## Fecal metabolites of Swiss Webster mice mono-colonized with Bacteroides thetaiotaomicron

Germ-free male Swiss Webster mice were colonized with the human gut bacterium Bacteroides thetaiotaomicron and kept on standard chow for four weeks before feces were collected. Extracts were analyzed by reversed-phase LC-MS in negative ion mode, and compounds were named by matching to a library of authentic standards. B. thetaiotaomicron specializes in degrading dietary and host glycans.

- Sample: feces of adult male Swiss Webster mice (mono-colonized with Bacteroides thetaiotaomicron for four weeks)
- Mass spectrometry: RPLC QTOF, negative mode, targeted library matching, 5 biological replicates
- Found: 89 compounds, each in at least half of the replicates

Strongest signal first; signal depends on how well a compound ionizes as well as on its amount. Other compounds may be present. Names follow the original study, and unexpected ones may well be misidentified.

| Rank | Name |
| --- | --- |
| 1 | Linoleic acid |
| 2 | Palmitic acid |
| 3 | Pentadecanoic acid |
| 4 | Taurocholic acid |
| 5 | Gluconic acid |
| 6 | Methyl beta-galactoside |
| 7 | N-Acetylneuraminic acid |
| 8 | Galactitol or Mannitol |
| 9 | Gulonic acid gamma-lactone |
| 10 | Glutamic acid |
| 11 | N-Acetylmethionine |
| 12 | Hexose |
| 13 | Arabinose |
| 14 | Citric acid or Isocitric acid |
| 15 | Leucine or Norleucine |
| 16 | Malic acid |
| 17 | 4-Pyridoxic acid |
| 18 | Creatinine |
| 19 | Tauroursodeoxycholic acid |
| 20 | Taurochenodeoxycholic acid |
| 21 | CAR 12:0 |
| 22 | Tryptophan |
| 23 | Arabitol or Xylitol |
| 24 | Quinic acid |
| 25 | Phenylalanine |
| 26 | 4-Aminobutyric acid |
| 27 | Inosine |
| 28 | 1,6-Anhydroglucose |
| 29 | Proline |
| 30 | Glutamine |
| 31 | Aspartic acid |
| 32 | Retinoic acid |
| 33 | Norvaline |
| 34 | Glucuronic acid |
| 35 | N-Acetylglucosamine |
| 36 | Allantoin |
| 37 | Ascorbic acid or Glucuronolactone |
| 38 | N-Formylmethionine |
| 39 | Taurine |
| 40 | Aconitic acid |
| 41 | N-Acetylalanine |
| 42 | Methionine |
| 43 | 4-Hydroxyproline or 5-Aminolevulinic acid |
| 44 | Isethionic acid |
| 45 | Galactaric acid or Saccharic acid |
| 46 | 6-Hydroxynicotinic acid |
| 47 | Arginine |
| 48 | Glyceric acid |
| 49 | N-Acetylglutamic acid |
| 50 | Levulinic acid |
| 51 | Pantothenic acid |
| 52 | Shikimic acid |
| 53 | Indolelactic acid |
| 54 | 3-Ureidopropionic acid or Asparagine or Glycyl-glycine |
| 55 | Hydroxyglutaric acid or Citramalic acid |
| 56 | Serine |
| 57 | Xanthine |
| 58 | N-Acetyltryptophan |
| 59 | 4-Ethyloctanoic acid |
| 60 | 3-Sulfinoalanine |
| 61 | 2,4-Dihydroxybutanoic acid |
| 62 | Pyroglutamic acid |
| 63 | Histidine |
| 64 | N-Acetylphenylalanine |
| 65 | Malonic acid |
| 66 | Hydroxyphenyllactic acid |
| 67 | Homovanillic acid sulfate |
| 68 | Uric acid |
| 69 | Ferulic acid |
| 70 | 5-Hydroxymethyl-2-furancarboxylic acid |
| 71 | Aminomalonic acid |
| 72 | Allothreonine or Homoserine |
| 73 | 2-Oxoadipic acid |
| 74 | Thymine |
| 75 | Maleamic acid |
| 76 | N-Acetylglutamine |
| 77 | Suberic acid |
| 78 | Cystathionine |
| 79 | 5-Sulfosalicylic acid |
| 80 | 8-Hydroxyquinoline or Indole-3-carboxaldehyde |
| 81 | Adenine |
| 82 | Androsterone |
| 83 | Uridine |
| 84 | 2-Oxoglutaric acid |
| 85 | Thymidine |
| 86 | 2-Hydroxybutyric acid or 3-Hydroxybutyric acid or 3-Hydroxyisobutyric acid |
| 87 | 2-Hydroxy-3-methylpentanoic acid or 2-Hydroxy-4-methylpentanoic acid |
| 88 | 2,6-Dihydroxybenzoic acid |
| 89 | Hippuric acid |

Long-chain fatty acids such as linoleic and palmitic acid give the most intense signals, followed by bile acids, sugar acids and sugar alcohols. Free N-acetylneuraminic acid and N-acetylglucosamine, sugars released from host mucin, are detected.